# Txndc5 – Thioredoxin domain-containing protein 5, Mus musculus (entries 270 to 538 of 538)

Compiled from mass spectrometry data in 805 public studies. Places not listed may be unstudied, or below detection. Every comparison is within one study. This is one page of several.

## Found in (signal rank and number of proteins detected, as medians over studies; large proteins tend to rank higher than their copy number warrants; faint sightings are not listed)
activated splenocytes | no. 1500 of 5000 (1 study)
CGR8 cells | no. 1600 of 6000 (1 study)
hypothalamus | no. 1600 of 6000 (7 studies, 1300 to 2000)
kidney tubules | no. 1600 of 6100 (2 studies, 1500 to 1700)
N9 microglia | no. 1800 of 6300 (1 study)
back skin dermis | no. 960 of 1900 (1 study)
quadriceps muscle | no. 1200 of 3100 (3 studies, 740 to 1500)
dorsal root ganglion macrophages | no. 960 of 1900 (1 study)
dentate gyrus granule cell layer | no. 1400 of 3700 (1 study)
hippocampal CA pyramidal cell layer | no. 1400 of 3800 (1 study)
alveolar macrophages | no. 1500 of 4000 (1 study)
thalamus | no. 2200 of 8800 (1 study)
T cells | no. 1800 of 6100 (3 studies, 1300 to 2800)
rectus femoris muscle | no. 1200 of 2700 (1 study)
skeletal muscle fibers | no. 960 of 1700 (2 studies, 650 to 1300)
microglia | no. 1800 of 5600 (10 studies, middle half 1400 to 2100)
cardiomyocytes | no. 1800 of 5800 (2 studies, 1500 to 2200)
cortical GFP-negative cells | no. 1500 of 3900 (2 studies, 1200 to 1900)
ear dermis | no. 1100 of 2000 (1 study)
soleus muscle | no. 1700 of 4500 (6 studies, 960 to 2000)
cerebellum | no. 1700 of 4500 (10 studies, middle half 1600 to 2100)
gastrocnemius muscle | no. 1500 of 3800 (4 studies, 1400 to 2200)
retina | no. 1700 of 4500 (11 studies, middle half 1400 to 2000)
inhibitory forebrain neurons | no. 1500 of 3800 (1 study)
cortex | no. 1600 of 4200 (3 studies, 1500 to 2100)
synovial fluid | no. 1100 of 2000 (1 study)
brainstem | no. 1800 of 5000 (2 studies, 1500 to 2100)
cortical projection neurons | no. 990 of 1400 (1 study)
abscess interface (Mus musculus with Staphylococcus aureus) | no. 1200 of 2200 (1 study)
natural killer cells | no. 1800 of 4600 (1 study)
Hoxb8-derived neutrophils | no. 1700 of 3900 (1 study)
midbrain | no. 1900 of 5100 (1 study)
left ventricle | no. 1900 of 4800 (5 studies, 1200 to 2900)
brown adipose tissue | no. 1900 of 4700 (8 studies, middle half 1500 to 2200)
flexor digitorum brevis muscle | no. 1100 of 1700 (1 study)
heart left ventricle | no. 1800 of 4200 (3 studies, 960 to 2800)
brain | no. 2100 of 5600 (37 studies, middle half 1700 to 2500)
right ventricle | no. 2000 of 4900 (3 studies, 1800 to 2100)
heart | no. 1800 of 4000 (28 studies, middle half 1300 to 2300)
olfactory bulb | no. 2000 of 4800 (2 studies, 1300 to 2700)
primary neurons | no. 2800 of 9200 (1 study)
spinal cord | no. 1700 of 3300 (3 studies, 1500 to 2900)
cerebral cortex | no. 2400 of 6300 (11 studies, middle half 1800 to 2600)
frontal cortex | no. 2200 of 5400 (2 studies, 1900 to 2500)
mammary xenograft tumor (Homo sapiens with Mus musculus) | no. 2700 of 8100 (1 study)
striatum | no. 2300 of 5700 (7 studies, 1400 to 3100)
cerebrospinal fluid | no. 1500 of 2500 (2 studies)
hippocampus | no. 2200 of 4900 (29 studies, middle half 1800 to 2400)
right atrium | no. 2300 of 5500 (2 studies, 1300 to 3400)
Th17 cells | no. 1800 of 3100 (1 study)
left atrium | no. 2300 of 5300 (2 studies, 1200 to 3400)
blood myeloid cells | no. 2500 of 6000 (1 study)
peripheral nerve | no. 1800 of 2900 (1 study)
Purkinje cells | no. 1700 of 2600 (1 study)
naive CD4+ T cells | no. 1800 of 3100 (1 study)
marginal zone B cells | no. 2400 of 4900 (1 study)
splenic marginal zone B cells | no. 2400 of 4900 (1 study)
pluripotent stem cells | no. 3000 of 7000 (1 study)
prefrontal cortex | no. 2700 of 5600 (4 studies, 1800 to 3100)
NSC-34 cells | no. 3000 of 6300 (1 study)
cultured hippocampal neurons | no. 2500 of 4400 (1 study)
corpus callosum | no. 2800 of 5100 (2 studies, 2500 to 3100)
activated CD4+ T cells | no. 2700 of 4600 (2 studies, 2700 to 2800)
spermatocytes | no. 3600 of 7000 (1 study)
naive CD8+ T cells | no. 3000 of 4700 (2 studies, 2800 to 3200)
round spermatids | no. 3600 of 6100 (2 studies, 2400 to 4800)

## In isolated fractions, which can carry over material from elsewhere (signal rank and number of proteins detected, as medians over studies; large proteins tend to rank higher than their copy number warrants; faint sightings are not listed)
lung, extracellular vesicles | no. 19 of 2600 (1 study)
bone marrow, membranes | no. 120 of 8500 (1 study)
embryonic fibroblasts, membranes | no. 99 of 3700 (1 study)
mesothelial cells, membranes | no. 150 of 6000 (1 study)
primary hepatocytes, culture medium | no. 120 of 2900 (1 study)
hepatic stellate cells, membranes | no. 160 of 3900 (1 study)
fibroblasts, culture medium | no. 170 of 1900 (2 studies, 160 to 180)
Engelbreth-Holm-Swarm sarcoma, extracellular matrix | no. 160 of 1600 (1 study)
placenta, extracellular vesicles | no. 150 of 1200 (1 study)
9091 pancreatic cancer cells, culture medium | no. 230 of 2700 (1 study)
primary myoblasts, cytoplasm | no. 300 of 3800 (1 study)
small intestinal epithelial cells, membranes | no. 400 of 6400 (1 study)
dental epithelium, nucleus | no. 230 of 2000 (1 study)
dental epithelium, cytoplasm | no. 150 of 790 (1 study)
dermal fibroblasts, culture medium | no. 180 of 1200 (2 studies, 110 to 260)
hepatic stellate cells, cytosol | no. 300 of 3100 (1 study)
Matrigel, extracellular matrix | no. 130 of 460 (1 study)
C2C12 cells, cytoplasm | no. 500 of 6900 (1 study)
primary hepatocytes, insoluble fraction | no. 290 of 2200 (1 study)
J774 macrophages, light membranes | no. 350 of 3100 (1 study)
RAW264.7 cells, extracellular vesicles | no. 190 of 930 (1 study)
splenic dendritic cells, intracellular compartment | no. 250 of 1500 (1 study)
pancreas, peptide fraction (molecular weight cut-off filtrate) | no. 150 of 510 (1 study)
liver, nuclear extract | no. 580 of 6500 (1 study)
liver, mitochondria | no. 360 of 2300 (4 studies, 300 to 550)
liver, cytoplasm | no. 680 of 6600 (1 study)
tail tendon, soluble fraction | no. 420 of 2600 (1 study)
lung, insoluble fraction | no. 370 of 2000 (1 study)
iKras PDAC cells, RNA-bound proteins (OOPS interface) | no. 390 of 2200 (1 study)
lung, nuclear extract | no. 750 of 7400 (1 study)
8661 pancreatic cancer cells, culture medium | no. 480 of 2600 (1 study)
kidney, nuclear extract | no. 890 of 7200 (1 study)
brain, extracellular vesicles | no. 480 of 2100 (1 study)
adipocytes, extracellular vesicles | no. 440 of 1800 (1 study)
brain endothelial cells, culture medium | no. 480 of 2000 (1 study)
embryonic fibroblasts, cytoplasm | no. 490 of 2000 (1 study)
GT1-7 cells, light organelle pellet | no. 660 of 3500 (1 study)
reprogrammed hepatocytes, culture medium | no. 470 of 1700 (1 study)
GT1-7 cells, mitochondria | no. 690 of 3400 (1 study)
kidney, extracted fraction | no. 570 of 2300 (1 study)
frontal cortex, synaptosomes | no. 660 of 3000 (1 study)
pancreas, soluble fraction | no. 770 of 4000 (1 study)
bone marrow neutrophils, neutrophil extracellular traps (Mus musculus with SFTS virus) | no. 810 of 4200 (1 study)
mesothelial cells, cytosol | no. 820 of 4200 (1 study)
cortical cultures, culture medium | no. 650 of 2500 (1 study)
gonadal white adipocytes, culture medium | no. 1100 of 6900 (1 study)
astrocytes, culture medium | no. 800 of 3400 (1 study)
bone marrow-derived macrophages, phagosomes | no. 630 of 2100 (1 study)
cortical cultures, culture medium (Mus musculus with Human alphaherpesvirus 1) | no. 710 of 2600 (1 study)
striatum, synaptosomes | no. 1200 of 7800 (1 study)
liver, membranes | no. 840 of 3500 (1 study)
small intestinal epithelial cells, cytosol | no. 1000 of 4900 (1 study)
retina outer nuclear layer, outer nuclear layer | no. 830 of 3200 (1 study)
heart, membranes | no. 1000 of 4900 (1 study)
embryonic stem cells, cytosol | no. 900 of 3300 (1 study)
retina photoreceptor segments, photoreceptor segments | no. 890 of 3000 (1 study)
cancer-associated fibroblasts, culture medium | no. 960 of 3400 (1 study)
cortical neuron soma, soma | no. 1400 of 5800 (1 study)
brain, membranes | no. 1200 of 4600 (1 study)
cerebral cortex, synaptosomes | no. 1700 of 8100 (1 study)
hippocampus, synaptosomes | no. 1900 of 8100 (1 study)
cerebral cortex, cytosol | no. 2200 of 8200 (1 study)
bone marrow, cytoplasm | no. 2200 of 7300 (1 study)

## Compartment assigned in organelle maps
endoplasmic reticulum | cortical neurons, kidney, liver, tibialis anterior muscle
endoplasmic reticulum and golgi apparatus | E14TG2a cells

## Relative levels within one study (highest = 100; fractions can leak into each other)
metaphase II oocytes 100, germinal vesicle oocytes 99, 1-cell embryo 93, 2-cell embryo 82, down to blastocyst 16
right atrium 100, left atrium 95, right ventricle 46, left ventricle 45
podocytes 100, mesangial cells 74, glomerular endothelial cells 40
liver 100, kidney 34, brain 28
lung 100, kidney 72, spleen 53, thymus 15
MII oocytes 100, late 2-cell embryo 95, late 1-cell embryo 89, 4-cell embryo 73, down to blastocyst 20
tendon 100, muscle-tendon junction 34, skeletal muscle 27
cultured microglia 100, BV-2 cells 99, microglia 28
liver 100, kidney 32, brain 22
large intestine 100, small intestine 49, liver 44, subcutaneous white adipose tissue 30, down to brain 10
sciatic nerve 100, dorsal root ganglion 89, paw skin 72, dorsal spinal cord 40
fractions of neural stem cells: nucleus 100, whole 91, cytosol 43
fractions of 4T1 cells: motile vesicles 100, blebbisomes 19, 2800 g pellet 9, large extracellular vesicles 5, down to small extracellular vesicles 1

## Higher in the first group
adipocyte-derived extracellular vesicles from epididymal white adipose tissue of male C57BL/6J mice, isolated by ultracentrifugation; obese vs lean mice, ultracentrifugation-isolated AdEVs: 1.5x (n=4)
aorta segments of adult male Apoe-/- mice; angiotensin II infusion vs saline: 1.9x (n=48)
aorta of Ldlr-deficient mice; high-fat diet vs regular chow diet, 6 months: 1.8x (n=4)
primary B cells from mouse lymph nodes; activated vs naive: 1.6x (n=3)
B cells purified from lymph nodes of adult C57BL/6 mice; anti-CD40 + IL-4 (40 h) vs naive: 1.5x (n=3)
B cells purified from lymph nodes of adult C57BL/6 mice; anti-IgM (40 h) vs naive: 3x (n=3)
B cells purified from lymph nodes of adult C57BL/6 mice; anti-IgM + anti-CD40 (40 h) vs naive: 2.2x (n=3)
B cells purified from lymph nodes of adult C57BL/6 mice; anti-IgM + anti-CD40 + IL-4 (40 h) vs naive: 2.5x (n=3)
B cells purified from lymph nodes of adult C57BL/6 mice; anti-IgM + IL-4 (40 h) vs naive: 2.8x (n=3)
brown adipose tissue of mice; Emc3 knockout vs floxed control: 1.5x (n=3)
conditioned serum-free medium of differentiated C2C12 myotubes; insulin (10 nM, 6 h) vs untreated: 1.7x (n=5)
primary CD4+ T cells from mice transduced with an empty vector; CD3/CD28 activation for 24 h vs non-stimulated, empty vector: 1.8x (n=4)
primary CD4+ T cells from mice transduced with an empty vector; CD3/CD28 activation for 48 h vs non-stimulated, empty vector: 2.4x (n=4)
CD8+ T cells from wild-type mice; CD3/CD28 stimulation for 48 h vs not stimulated, Foxk1 knockout: 1.9x (n=4)
cochleae of male BALB/c mice vs cochleae of adult male BALB/c mice; neonatal vs normal-hearing adult: 2.5x (n=3)
corpus callosum of mice; lysolecithin lesion at 7 dpi vs no injection: 1.7x (n=4)
corpus callosum of mice; lysolecithin lesion at 14 dpi vs no injection: 1.5x (n=5)
mouse embryonic fibroblasts and early iPSC colonies during reprogramming with Yamanaka factors; CYLD-deficient vs wild-type, day 3 of reprogramming: 1.8x (n=3)
gastrocnemius muscle of adult male mice; COX10 knockout vs wild type: 1.7x (n=3)
mouse embryonic stem cell-derived gastruloids; 120 h vs 0 h: 1.5x (n=3)
hearts of 26-day-old Bud23 fl/fl mice; Bud23 knockout (Mck-Cre) vs Cre-negative littermate control: 1.9x (n=3)
ultrapure mitochondria isolated from hearts of 17-week-old mice; Ssbp1 knockout vs control: 2.1x (n=5)
heart tissue of mice; heterozygous Chchd10 mutant knock-in vs wild type: 1.7x (n=4)
hearts of mice; AAV wild-type Rbm20 vs PBS, in wild-type mice: 2.1x (n=4)
hearts of mice; Rbm20-R636Q homozygous (DCM) vs wild type, both given PBS: 1.5x (n=4)
NP-40 soluble fraction of left ventricles of 14-17 week old mice; Rbm20 P635L knock-in vs wild type: 1.5x (n=6)
conditioned medium (secretome) of cultured wild-type mouse hepatocytes; TGFB1 vs untreated, in wild-type hepatocytes: 1.7x (n=4)
kidney of adult mice; unilateral ureteral obstruction vs sham operation: 2.7x (n=5)
leukemia stem cell-enriched GFP+Kit+ bone marrow cells from mice transplanted with LSK cells transduced with an oncogene; AML1-ETO-driven vs MLL-AF9-driven leukemia: 8x (n=4)
mitochondria isolated from liver of adult C3H/HeJ mice; DEN-induced tumor vs saline-treated liver: 2x (n=8)
mitochondria isolated from liver of adult C3H/HeJ mice; DEN-induced tumor vs nontumor tissue of DEN-treated mice: 2.5x (n=9)
liver of C57BL/6N-background mice; Apc/Smad4 intestinal cancer cachexia vs wild-type littermates, males: 1.3x (n=2)
liver of LAP-tTA/tetO-MYC mice; MYC-driven hepatocellular carcinoma (MYC on) vs normal liver (MYC off): 2x (n=9)
livers of adult female mice after 24 h fasting; hepatocyte Tsc1 knockout with RagA GTP vs wild type: 1.6x (n=4)
cytoplasmic fraction of livers from 3-month-old C57BL/6 mice; hepatocyte-specific Atg7 knockout vs control: 1.6x
cytoplasmic fraction of livers from 3-month-old C57BL/6 mice; hepatocyte Atg7 knockout with p62 T352A vs control: 1.5x
tumor interstitial fluid from lungs of adult mice; R3327-5'A cell injection (lung metastases) vs PBS injection: 4.6x (n=5)
naive CD4+ T cells purified from spleens of mice; 24 h activation with anti-CD3/CD28 vs resting, young mice: 2x (n=3)
oocytes isolated from mouse ovaries; postnatal day 5 vs day 2: 5x (n=6)
oocytes isolated from mouse ovaries; postnatal day 15 vs day 10: 1.6x (n=6)
islets of Langerhans from young adult mice; beta-cell Atg7 knockout vs littermate control: 1.7x (n=3)
right ventricle of mice; Pkp2 conditional knockout vs control: 2x (n=5)
sorted male germ cells from mouse testis; round spermatids vs late diplotene spermatocytes: 1.7x (n=3)
flow-sorted splenic CD4+ T cells from Plasmodium chabaudi-infected mice at day 6 of infection; activated (CD11a-positive) vs control (CD11a-negative) CD4+ T cells, in P2rx7 knockout mice: 1.5x (n=3)
superior mesenteric artery of 14-week-old mice; smooth muscle-specific LRP1 knockout vs wild type: 1.9x (n=4)
laser-capture microdissected tail tendon bundles of C57BL/6 mouse embryos; embryonic day 14.5 vs embryonic day 12.5: 2.8x (n=3)
tear fluid of C57BL/6 mice; female vs male, in aged mice: 1.9x (n=9)
testis of 11-month-old male mice; human aromatase overexpression (AROM+) vs wild type: 1.6x (n=3)
in vitro polarised CD4+ T cells from spleen and lymph nodes of mice; HDAC1 knockout vs wild type, under classical Th2 polarisation: 1.3x (n=4)
24 h urine collections from adult LRP2(fl/fl);apoE-Cre mice; proximal tubule megalin deletion vs Cre-negative control, before cardiac arrest and CPR: 8.2x (n=2)

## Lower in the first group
mouse oocytes and preimplantation embryos; 8-cell embryo vs 4-cell embryo: 1.8x (n=3)
secreted proteins in concentrated culture supernatant of mouse 9091 pancreatic cancer cells; trametinib plus nintedanib (3 days) vs untreated: 1.8x (n=3)
primary B cells from mouse lymph nodes; MYCi361 vs untreated, both activated: 1.6x (n=3)
splenic CD23+ B cells from mice, purified and stimulated in vitro; TLR9 ligand added vs none, in wild-type B cells stimulated with anti-IgM and anti-CD40: 1.7x (n=4)
splenic CD23+ B cells from mice, purified and stimulated in vitro; TLR9 ligand added vs none, in Rock1 knockout B cells stimulated with anti-IgM and anti-CD40: 1.6x (n=4)
mouse Ba/F3 cells expressing FLT3-ITD with the insertion in the juxtamembrane domain; quizartinib (24 h) vs untreated: 1.9x (n=4)
blastocysts from C57BL/6J female x PWK/PhJ male mice, cultured in vitro from 8-cell embryos vs full-grown oocytes of C57BL/6J female mice; blastocyst vs full-grown oocyte: 6.4x (n=2)
membrane fraction of bone marrow cells from INR leukemic mice co-cultured with bone marrow endothelial cells; Compound 27 Elovl1 inhibitor (7 days) vs vehicle: 5.1x (n=3)
brain of C57BL/6J mice; 4 weeks vs 1 week of age: 1.7x (n=9)
brown adipose tissue of mice; 12 weeks high-fat diet vs chow diet, in wild type: 1.7x (n=4)
cecum of adult female C57BL/6J mice; germ-free vs conventional microbiota: 1.9x (n=7)
isolated colonic epithelial cells of mice; epithelial Dhps deletion vs floxed control, both infected with Citrobacter rodentium: 1.6x (n=3)
mouse embryonic fibroblasts and early iPSC colonies during reprogramming with Yamanaka factors; day 3 vs day 0 of reprogramming, wild-type: 2.1x (n=3)
mouse embryonic fibroblasts and early iPSC colonies during reprogramming with Yamanaka factors; day 3 vs day 0 of reprogramming, CYLD-deficient: 1.9x (n=3)
immortalized mouse embryonic fibroblasts; Clpp knockout plus Lonp1 knockdown vs control: 1.6x (n=3)
immortalized mouse embryonic fibroblasts; Lonp1 siRNA knockdown vs non-targeting siRNA, both in Clpp knockout cells: 1.5x (n=3)
neutrophils differentiated from mouse Hoxb8 cells for 4 days vs mouse Hoxb8 cell-derived progenitors, before differentiation; day 4 neutrophils vs day 0 progenitors, control cells: 4.1x (n=3)
immortalized mouse macrophages (wild type); LPS (6 h) vs untreated: 2.4x (n=3)
immortalized mouse macrophages (wild type); LPS (24 h) vs untreated: 2.3x (n=3)
immortalized mouse macrophages with CRISPR MARCKS knockout; LPS (6 h) vs untreated, in MARCKS knockout cells: 2.8x (n=3)
immortalized mouse macrophages with CRISPR MARCKS knockout; LPS (24 h) vs untreated, in MARCKS knockout cells: 2.7x (n=3)
kidney of C57BL/6J mice; 4 weeks vs 1 week of age: 3.2x (n=10)
whole lenses of postnatal day 30 C57BL/6J mice vs whole lenses of postnatal day 1 C57BL/6J mice; postnatal day 30 vs postnatal day 1, wild type: 1.9x (n=3)
liver of C57BL/6J mice; 4 weeks vs 1 week of age: 1.8x (n=10)
cell-surface proteins captured from mouse M1 myeloid leukemia cells; MARCH1 overexpression vs control vector: 1.5x (n=5)
oocyte-like cells (mini-oocytes) induced in culture from mouse embryonic stem cells vs fully grown oocytes collected from ovaries of mice; 4F mini-oocytes (day 21) vs in vivo fully grown oocytes: 2.3x (n=3)
oocyte-like cells (mini-oocytes) induced in culture from mouse embryonic stem cells vs fully grown oocytes collected from ovaries of mice; 8F mini-oocytes (day 21) vs in vivo fully grown oocytes: 2.6x (n=3)
purified monocytic myeloid-derived suppressor cells differentiated ex vivo from bone marrow of C57BL/6 mice vs ex vivo differentiated bone marrow-derived myeloid cells of C57BL/6 mice cultured in B16F0-MCSF conditioned medium; monocytic MDSC vs TAM: 5.4x (n=3)
mouse oocytes and pre-implantation embryos, zona pellucida removed; morula vs 8-cell embryo: 1.9x (n=2)
neocortex lysate of CD-1 mice; E15.5 vs E14: 1.7x (n=3)
neural stem cells differentiated in culture from mouse E14 embryonic stem cells; Mettl9 knockout vs wild type: 1.6x (n=3)
paw skin (dermis and epidermis) of C57BL/6J mice; 14-week-old vs 4-week-old females: 1.8x (n=4)
primary hepatocytes isolated from liver of adult male C57BL/6NTac mice and 2D-cultured vs liver of adult male C57BL/6NTac mice; 24 h 2D culture of primary hepatocytes vs whole liver: 2.5x (n=8)
serum-free conditioned medium of mouse RAW264.7 macrophage cells; DMXAA (4 h) vs DMSO: 1.9x (n=3)

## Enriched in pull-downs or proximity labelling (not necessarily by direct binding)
anti-FLAG pull-downs from mouse embryonic fibroblasts; HDAC1-FLAG pull-down vs control pull-down: 2x (n=4)
TurboID streptavidin pull-downs from mouse embryonic fibroblast cells; TurboID pull-down vs general negative control: 2.4x (n=5)
EU-RNA click-chemistry pull-downs from mouse embryonic stem cells; EU-labelled vs no-EU control, 0 h of NANOG degradation: quantified only in EU 0 h (n=3)
EU-RNA click-chemistry pull-downs from mouse embryonic stem cells; EU-labelled vs no-EU control, 2 h of NANOG degradation: quantified only in EU 2 h (n=3)
EU-RNA click-chemistry pull-downs from mouse embryonic stem cells; EU-labelled vs no-EU control, 6 h of NANOG degradation: 6.8x (n=3)
anti-human alpha-1 antitrypsin immunoprecipitates from livers of male C57BL/6J mice; anti-Z-AAT immunoprecipitation in PiZ mice vs in wild-type mice: quantified only in AAT IP PiZ (n=4)
streptavidin pull-downs from mouse MuTuDC dendritic cells expressing TurboID-IRAP; biotin added vs no biotin, after yeast cell uptake: quantified only in with biotin (n=4)

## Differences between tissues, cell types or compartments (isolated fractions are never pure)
extracellular vesicles from mouse 4T1 breast cancer cells; MoVes vs small EVs: 130x higher (n=3)
extracellular vesicles from mouse 4T1 breast cancer cells; MoVes vs large EVs: 18x higher (n=3)
Mus musculus; brain capillary fraction vs whole brain lysate: 1.8x higher (n=4)
Mus musculus; isolated brain endothelial cells vs full brain tissue: 1.7x higher (n=4)
Mus musculus; secretory progenitors and deep crypt secretory cells vs stem cells: 5.2x higher (n=3)
Mus musculus; tuft cells vs secretory progenitors and deep crypt secretory cells: 6.9x lower (n=3)
Mus musculus; cTECs vs mTECs: 1.3x lower (n=3)
Mus musculus; distal vs proximal colon epithelium: 3.6x lower (n=4)
Mus musculus; dorsal spinal cord vs dorsal root ganglia: 2.1x lower (n=6)
FACS-sorted cells from mouse embryonic stem cell-derived gastruloids; BFP-positive vs reporter-negative cells: 1.8x lower (n=3)
laser-capture microdissected regions of mouse small intestine; crypt region (Paneth cell-enriched) vs smooth muscle: 4.1x higher (n=3)
Mus musculus; kidney vs brain: 1.4x higher (n=2)
Mus musculus nuclear extract; kidney vs liver, ZT4: 1.7x lower (n=3)
Mus musculus nuclear extract; kidney vs liver, ZT7: 1.6x lower (n=3)
heart tissue of mice; left atrium vs left ventricle: 2.1x higher (n=3)
Mus musculus; liver vs brain: 3.5x higher (n=2)
Mus musculus liver; pericentric heterochromatin vs whole nuclei, liver: quantified only in liver nuclei (n=3)
Mus musculus; liver vs brain: 4.6x higher (n=2)
Mus musculus membranes; lung vs liver: 2.7x lower (n=3)
Mus musculus nuclear extract; lung vs liver, ZT7: 1.6x higher (n=3)
Mus musculus; mesangial cells vs endothelial cells: 1.9x higher (n=5)
mouse neural stem cells; nucleus vs cytosol: 2.1x higher (n=4)
Mus musculus; pDC vs cDC1: 1.8x higher (n=4)
Mus musculus; pDC vs cDC2: 1.8x higher (n=4)
Mus musculus; podocytes vs endothelial cells: 2.4x higher (n=5)
heart tissue of mice; right atrium vs right ventricle: 2.1x higher (n=3)
Mus musculus T-cell blasts; TIS vs parental cell lysate: 8.8x lower (n=3)
Mus musculus T-cell blasts; exosomes vs parental cell lysate: 20x lower (n=3)
Mus musculus T-cell blasts; TIS vs parental cell lysate: 22x lower (n=3)
Mus musculus T-cell blasts; exosomes vs parental cell lysate: 13x lower (n=3)
soleus muscle of mice, dissected into parts; tendon vs central muscle: 3.8x higher (n=4)
soleus muscle of mice, dissected into parts; tendon vs muscle-tendon junction: 2.7x higher (n=4)
Mus musculus; thymus vs spleen: 3.4x lower (n=3)

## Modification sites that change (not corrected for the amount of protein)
T303 O-GalNAc glycosylation (Q91W90): submandibular gland of six-month-old male mice; Galnt3 knockout vs wild type: 5.9x lower (n=2)